Title: Tc00.1047053504013.60 (Regulatory subunit of protein kinase a-like protein, putative), Trypanosoma cruzi

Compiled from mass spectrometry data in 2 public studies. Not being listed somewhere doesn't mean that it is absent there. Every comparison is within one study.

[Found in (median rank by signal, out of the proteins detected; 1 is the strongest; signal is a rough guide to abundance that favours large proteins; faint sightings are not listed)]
- epimastigotes — #450 of 7500 (1 study)
- trypomastigotes — #640 of 3400 (1 study)
- amastigotes — #810 of 4700 (1 study)
- cultured cells — #530 of 1900 (1 study)
- cultured cells — #620 of 1900 (1 study)